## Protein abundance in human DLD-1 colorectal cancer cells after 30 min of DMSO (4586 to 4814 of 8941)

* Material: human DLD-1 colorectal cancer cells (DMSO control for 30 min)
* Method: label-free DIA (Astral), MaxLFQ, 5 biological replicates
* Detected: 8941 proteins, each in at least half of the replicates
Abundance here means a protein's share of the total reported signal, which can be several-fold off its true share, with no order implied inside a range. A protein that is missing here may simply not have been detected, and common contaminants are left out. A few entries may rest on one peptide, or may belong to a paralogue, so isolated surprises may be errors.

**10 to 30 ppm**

| Symbol | Accession | Protein name |
| --- | --- | --- |
| ABHD17B | Q5VST6 | Alpha/beta hydrolase domain-containing protein 17B |
| ABT1 | Q9ULW3 | Activator of basal transcription 1 |
| AGPAT2 | O15120 | 1-acyl-sn-glycerol-3-phosphate acyltransferase beta |
| AGTPBP1 | Q9UPW5 | Cytosolic carboxypeptidase 1 |
| ALG11 | Q2TAA5 | GDP-Man:Man(3)GlcNAc(2)-PP-Dol alpha-1,2-mannosyltransferase |
| ANO10 | Q9NW15 | Anoctamin-10 |
| AP1AR | Q63HQ0 | AP-1 complex-associated regulatory protein |
| AP4B1 | Q9Y6B7 | AP-4 complex subunit beta-1 |
| AP4E1 | Q9UPM8 | AP-4 complex subunit epsilon-1 |
| APAF1 | O14727 | Apoptotic protease-activating factor 1 |
| APOBEC3B | Q9UH17 | DNA dC->dU-editing enzyme APOBEC-3B |
| ARHGAP21 | Q5T5U3 | Rho GTPase-activating protein 21 |
| ARMC8 | Q8IUR7 | Armadillo repeat-containing protein 8 |
| ARMCX3 | Q9UH62 | Armadillo repeat-containing X-linked protein 3 |
| ARRB2 | P32121 | Beta-arrestin-2 |
| ATP1A3 | P13637 | Sodium/potassium-transporting ATPase subunit alpha-3 |
| ATP6V0A2 | Q9Y487 | V-type proton ATPase 116 kDa subunit a 2 |
| ATXN3 | P54252 | Ataxin-3 |
| AURKA | O14965 | Aurora kinase A |
| AURKB | Q96GD4 | Aurora kinase B |
| AVEN | Q9NQS1 | Cell death regulator Aven |
| B2M | P61769 | Beta-2-microglobulin |
| BCL2L15 | Q5TBC7 | Bcl-2-like protein 15 |
| BECN1 | Q14457 | Beclin-1 |
| BET1L | Q9NYM9 | BET1-like protein |
| BLTP3A | Q6BDS2 | Bridge-like lipid transfer protein family member 3A |
| BNIP1 | Q12981 | Vesicle transport protein SEC20 |
| BORCS6 | Q96GS4 | BLOC-1-related complex subunit 6 |
| C3orf38 | Q5JPI3 | Uncharacterized protein C3orf38 |
| C5orf24 | Q7Z6I8 | UPF0461 protein C5orf24 |
| CACUL1 | Q86Y37 | CDK2-associated and cullin domain-containing protein 1 |
| CALD1 | Q05682 | Caldesmon |
| CAMLG | P49069 | Guided entry of tail-anchored proteins factor CAMLG |
| CARMIL1 | Q5VZK9 | F-actin-uncapping protein LRRC16A |
| CASP2 | P42575 | Caspase-2 |
| CDC34 | P49427 | Ubiquitin-conjugating enzyme E2 R1 |
| CDCA8 | Q53HL2 | Borealin |
| CDX2 | Q99626 | Homeobox protein CDX-2 |
| CDYL | Q9Y232 | Chromodomain Y-like protein |
| CEBPB | P17676 | CCAAT/enhancer-binding protein beta |
| CENPH | Q9H3R5 | Centromere protein H |
| CEP55 | Q53EZ4 | Centrosomal protein of 55 kDa |
| CEP76 | Q8TAP6 | Centrosomal protein of 76 kDa |
| CFAP36 | Q96G28 | Cilia- and flagella-associated protein 36 |
| CFAP97 | Q9P2B7 | Cilia- and flagella-associated protein 97 |
| CHCHD1 | Q96BP2 | Small ribosomal subunit protein mS37 |
| CLCN7 | P51798 | H(+)/Cl(-) exchange transporter 7 |
| CNOT11 | Q9UKZ1 | CCR4-NOT transcription complex subunit 11 |
| COMMD10 | Q9Y6G5 | COMM domain-containing protein 10 |
| COX16 | Q9P0S2 | Cytochrome c oxidase assembly protein COX16 homolog, mitochondrial |
| CP | P00450 | Ceruloplasmin |
| CRYBG2 | Q8N1P7 | Beta/gamma crystallin domain-containing protein 2 |
| CSRP2 | Q16527 | Cysteine and glycine-rich protein 2 |
| CXorf38 | Q8TB03 | Uncharacterized protein CXorf38 |
| CYB561 | P49447 | Transmembrane ascorbate-dependent reductase CYB561 |
| DAP | P51397 | Death-associated protein 1 |
| DHRS7B | Q6IAN0 | Dehydrogenase/reductase SDR family member 7B |
| DOCK5 | Q9H7D0 | Dedicator of cytokinesis protein 5 |
| DPP7 | Q9UHL4 | Dipeptidyl peptidase 2 |
| DUS1L | Q6P1R4 | tRNA-dihydrouridine(16/17) synthase [NAD(P)(+)]-like |
| DUSP11 | O75319 | RNA/RNP complex-1-interacting phosphatase |
| ECSIT | Q9BQ95 | Evolutionarily conserved signaling intermediate in Toll pathway, mitochondrial |
| EHMT2 | Q96KQ7 | Histone-lysine N-methyltransferase EHMT2 |
| ELOVL7 | A1L3X0 | Very long chain fatty acid elongase 7 |
| ELP4 | Q96EB1 | Elongator complex protein 4 |
| ENDOG | Q14249 | Endonuclease G, mitochondrial |
| EPDR1 | Q9UM22 | Mammalian ependymin-related protein 1 |
| F8A1 | P23610 | 40-kDa huntingtin-associated protein |
| FAM193A | P78312 | Protein FAM193A |
| FAM234A | Q9H0X4 | Protein FAM234A |
| FBXO44 | Q9H4M3 | F-box only protein 44 |
| FBXO7 | Q9Y3I1 | F-box only protein 7 |
| FERMT1 | Q9BQL6 | Fermitin family homolog 1 |
| FKBP7 | Q9Y680 | Peptidyl-prolyl cis-trans isomerase FKBP7 |
| FMNL1 | O95466 | Formin-like protein 1 |
| FNTB | P49356 | Protein farnesyltransferase subunit beta |
| FOCAD | Q5VW36 | Focadhesin |
| FPGT | O14772 | Fucose-1-phosphate guanylyltransferase |
| FSAF1 | Q8NDD1 | 40S small subunit processome assembly factor 1 |
| GALNT10 | Q86SR1 | Polypeptide N-acetylgalactosaminyltransferase 10 |
| GDF15 | Q99988 | Growth/differentiation factor 15 |
| GFM2 | Q969S9 | Ribosome-releasing factor 2, mitochondrial |
| GM2A | P17900 | Ganglioside GM2 activator |
| GMEB1 | Q9Y692 | Glucocorticoid modulatory element-binding protein 1 |
| GRPEL2 | Q8TAA5 | GrpE protein homolog 2, mitochondrial |
| GTF2A2 | P52657 | Transcription initiation factor IIA subunit 2 |
| GTF2H3 | Q13889 | General transcription factor IIH subunit 3 |
| HOMER3 | Q9NSC5 | Homer protein homolog 3 |
| HSF1 | Q00613 | Heat shock factor protein 1 |
| HYI | Q5T013 | Putative hydroxypyruvate isomerase |
| ING5 | Q8WYH8 | Inhibitor of growth protein 5 |
| INPPL1 | O15357 | Phosphatidylinositol 3,4,5-trisphosphate 5-phosphatase 2 |
| INTS1 | Q8N201 | Integrator complex subunit 1 |
| INTS13 | Q9NVM9 | Integrator complex subunit 13 |
| INTS4 | Q96HW7 | Integrator complex subunit 4 |
| ITGB5 | P18084 | Integrin beta-5 |
| KCT2 | Q8NC54 | Keratinocyte-associated transmembrane protein 2 |
| KHK | P50053 | Ketohexokinase |
| KIAA1671 | Q9BY89 | Uncharacterized protein KIAA1671 |
| KNSTRN | Q9Y448 | Small kinetochore-associated protein |
| LAMB2 | P55268 | Laminin subunit beta-2 |
| LAMC1 | P11047 | Laminin subunit gamma-1 |
| LATS1 | O95835 | Serine/threonine-protein kinase LATS1 |
| LCN2 | P80188 | Neutrophil gelatinase-associated lipocalin |
| LENG1 | Q96BZ8 | Leukocyte receptor cluster member 1 |
| LTBR | P36941 | Tumor necrosis factor receptor superfamily member 3 |
| LUM | P51884 | Lumican |
| LYRM4 | Q9HD34 | LYR motif-containing protein 4 |
| MALSU1 | Q96EH3 | Mitochondrial assembly of ribosomal large subunit protein 1 |
| MAN1A2 | O60476 | Mannosyl-oligosaccharide 1,2-alpha-mannosidase IB |
| MAN1B1 | Q9UKM7 | Endoplasmic reticulum mannosyl-oligosaccharide 1,2-alpha-mannosidase |
| MCM3AP | O60318 | Germinal-center associated nuclear protein |
| MED18 | Q9BUE0 | Mediator of RNA polymerase II transcription subunit 18 |
| MED25 | Q71SY5 | Mediator of RNA polymerase II transcription subunit 25 |
| MED28 | Q9H204 | Mediator of RNA polymerase II transcription subunit 28 |
| MED30 | Q96HR3 | Mediator of RNA polymerase II transcription subunit 30 |
| METTL2B | Q6P1Q9 | tRNA N(3)-cytidine methyltransferase METTL2B |
| MGAT1 | P26572 | Alpha-1,3-mannosyl-glycoprotein 2-beta-N-acetylglucosaminyltransferase |
| MICAL3 | Q7RTP6 | [F-actin]-monooxygenase MICAL3 |
| MICALL2 | Q8IY33 | MICAL-like protein 2 |
| MID1IP1 | Q9NPA3 | Mid1-interacting protein 1 |
| MLKL | Q8NB16 | Mixed lineage kinase domain-like protein |
| MORC2 | Q9Y6X9 | ATPase MORC2 |
| MOSPD2 | Q8NHP6 | Motile sperm domain-containing protein 2 |
| MT1E | P04732 | Metallothionein-1E |
| MTHFR | P42898 | Methylenetetrahydrofolate reductase (NADPH) |
| MTIF3 | Q9H2K0 | Translation initiation factor IF-3, mitochondrial |
| MTMR6 | Q9Y217 | Phosphatidylinositol-3,5-bisphosphate 3-phosphatase MTMR6 |
| MYO9B | Q13459 | Unconventional myosin-IXb |
| NAT14 | Q8WUY8 | Probable N-acetyltransferase 14 |
| NBR1 | Q14596 | Next to BRCA1 gene 1 protein |
| NCOA4 | Q13772 | Nuclear receptor coactivator 4 |
| NDFIP1 | Q9BT67 | NEDD4 family-interacting protein 1 |
| NFAT5 | O94916 | Nuclear factor of activated T-cells 5 |
| NHERF2 | Q15599 | Na(+)/H(+) exchange regulatory cofactor NHE-RF2 |
| NOM1 | Q5C9Z4 | Nucleolar MIF4G domain-containing protein 1 |
| NSMCE4A | Q9NXX6 | Non-structural maintenance of chromosomes element 4 homolog A |
| NSUN4 | Q96CB9 | 5-cytosine rRNA methyltransferase NSUN4 |
| NUP42 | O15504 | Nucleoporin NUP42 |
| OARD1 | Q9Y530 | ADP-ribose glycohydrolase OARD1 |
| ORC2 | Q13416 | Origin recognition complex subunit 2 |
| ORC4 | O43929 | Origin recognition complex subunit 4 |
| OSBPL6 | Q9BZF3 | Oxysterol-binding protein-related protein 6 |
| P3H4 | Q92791 | Endoplasmic reticulum protein SC65 |
| PARG | Q86W56 | Poly(ADP-ribose) glycohydrolase |
| PCBD2 | Q9H0N5 | Pterin-4-alpha-carbinolamine dehydratase 2 |
| PDPR | Q8NCN5 | Pyruvate dehydrogenase phosphatase regulatory subunit, mitochondrial |
| PDZD8 | Q8NEN9 | PDZ domain-containing protein 8 |
| PET100 | P0DJ07 | Protein PET100 homolog, mitochondrial |
| PEX11B | O96011 | Peroxisomal membrane protein 11B |
| PEX3 | P56589 | Peroxisomal biogenesis factor 3 |
| PIK3C3 | Q8NEB9 | Phosphatidylinositol 3-kinase catalytic subunit type 3 |
| PIK3R2 | O00459 | Phosphatidylinositol 3-kinase regulatory subunit beta |
| PLA2G15 | Q8NCC3 | Lysosomal phospholipase A and acyltransferase |
| PLXNA1 | Q9UIW2 | Plexin-A1 |
| POM121C | A8CG34 | Nuclear envelope pore membrane protein POM 121C |
| PPIP5K2 | O43314 | Inositol hexakisphosphate and diphosphoinositol-pentakisphosphate kinase 2 |
| PPOX | P50336 | Protoporphyrinogen oxidase |
| PPP1R21 | Q6ZMI0 | Protein phosphatase 1 regulatory subunit 21 |
| PPP1R9A | Q9ULJ8 | Neurabin-1 |
| PRKD2 | Q9BZL6 | Serine/threonine-protein kinase D2 |
| PRMT7 | Q9NVM4 | Protein arginine N-methyltransferase 7 |
| PRNP | P04156 | Major prion protein |
| PRPF18 | Q99633 | Pre-mRNA-splicing factor 18 |
| PRUNE1 | Q86TP1 | Exopolyphosphatase PRUNE1 |
| PSMB9 | P28065 | Proteasome subunit beta type-9 |
| PTCD1 | O75127 | Pentatricopeptide repeat-containing protein 1, mitochondrial |
| PTRH1 | Q86Y79 | Peptidyl-tRNA hydrolase |
| RABGEF1 | Q9UJ41 | Rab5 GDP/GTP exchange factor |
| RAP2C | Q9Y3L5 | Ras-related protein Rap-2c |
| RASA1 | P20936 | Ras GTPase-activating protein 1 |
| RBL2 | Q08999 | Retinoblastoma-like protein 2 |
| RBMS2 | Q15434 | RNA-binding motif, single-stranded-interacting protein 2 |
| RDH13 | Q8NBN7 | Retinol dehydrogenase 13 |
| REEP3 | Q6NUK4 | Receptor expression-enhancing protein 3 |
| RFK | Q969G6 | Riboflavin kinase |
| RIOK3 | O14730 | Serine/threonine-protein kinase RIO3 |
| RNF14 | Q9UBS8 | E3 ubiquitin-protein ligase RNF14 |
| RNF214 | Q8ND24 | RING finger protein 214 |
| RNF31 | Q96EP0 | E3 ubiquitin-protein ligase RNF31 |
| RPAP2 | Q8IXW5 | Putative RNA polymerase II subunit B1 CTD phosphatase RPAP2 |
| RPIA | P49247 | Ribose-5-phosphate isomerase |
| RSBN1 | Q5VWQ0 | Lysine-specific demethylase 9 |
| SHOC2 | Q9UQ13 | Leucine-rich repeat protein SHOC-2 |
| SIGIRR | Q6IA17 | Single Ig IL-1-related receptor |
| SIKE1 | Q9BRV8 | Suppressor of IKBKE 1 |
| SLC20A1 | Q8WUM9 | Sodium-dependent phosphate transporter 1 |
| SLC25A46 | Q96AG3 | Mitochondrial outer membrane protein SLC25A46 |
| SLC35A3 | Q9Y2D2 | UDP-N-acetylglucosamine transporter |
| SLC35F2 | Q8IXU6 | Solute carrier family 35 member F2 |
| SLC67A1 | Q96BI1 | Solute carrier family 67 member A1 |
| SLC6A9 | P48067 | Sodium- and chloride-dependent glycine transporter 1 |
| SLC7A6 | Q92536 | Y+L amino acid transporter 2 |
| SLC7A6OS | Q96CW6 | Probable RNA polymerase II nuclear localization protein SLC7A6OS |
| SMAD5 | Q99717 | Mothers against decapentaplegic homolog 5 |
| SMIM12 | Q96EX1 | Small integral membrane protein 12 |
| SMIM20 | Q8N5G0 | Small integral membrane protein 20 |
| SNX15 | Q9NRS6 | Sorting nexin-15 |
| SPECC1 | Q5M775 | Cytospin-B |
| STARD3NL | O95772 | STARD3 N-terminal-like protein |
| STBD1 | O95210 | Starch-binding domain-containing protein 1 |
| STK10 | O94804 | Serine/threonine-protein kinase 10 |
| STK17B | O94768 | Serine/threonine-protein kinase 17B |
| TAF7 | Q15545 | Transcription initiation factor TFIID subunit 7 |
| TAF9B | Q9HBM6 | Transcription initiation factor TFIID subunit 9B |
| TBC1D10B | Q4KMP7 | TBC1 domain family member 10B |
| TBCEL | Q5QJ74 | Tubulin-specific chaperone cofactor E-like protein |
| TFB2M | Q9H5Q4 | Dimethyladenosine transferase 2, mitochondrial |
| TLE3 | Q04726 | Transducin-like enhancer protein 3 |
| TMEM209 | Q96SK2 | Transmembrane protein 209 |
| TNFAIP8 | O95379 | Tumor necrosis factor alpha-induced protein 8 |
| TNIP1 | Q15025 | TNFAIP3-interacting protein 1 |
| TRAPPC13 | A5PLN9 | Trafficking protein particle complex subunit 13 |
| TRIM59 | Q8IWR1 | Tripartite motif-containing protein 59 |
| TTC39B | Q5VTQ0 | Tetratricopeptide repeat protein 39B |
| TUBE1 | Q9UJT0 | Tubulin epsilon chain |
| TXNRD3 | Q86VQ6 | Thioredoxin reductase 3 |
| UBE2F | Q969M7 | NEDD8-conjugating enzyme UBE2F |
| UBIAD1 | Q9Y5Z9 | UbiA prenyltransferase domain-containing protein 1 |
| VPS13A | Q96RL7 | Intermembrane lipid transfer protein VPS13A |
| VTI1B | Q9UEU0 | Vesicle transport through interaction with t-SNAREs homolog 1B |
| WIZ | O95785 | Protein Wiz |
| ZBTB8OS | Q8IWT0 | Protein archease |
| ZCRB1 | Q8TBF4 | Zinc finger CCHC-type and RNA-binding motif-containing protein 1 |
| ZDHHC5 | Q9C0B5 | Palmitoyltransferase ZDHHC5 |
| ZFAND6 | Q6FIF0 | AN1-type zinc finger protein 6 |
| ZFYVE16 | Q7Z3T8 | Zinc finger FYVE domain-containing protein 16 |
| ZNF148 | Q9UQR1 | Zinc finger protein 148 |
| ZNF800 | Q2TB10 | Zinc finger protein 800 |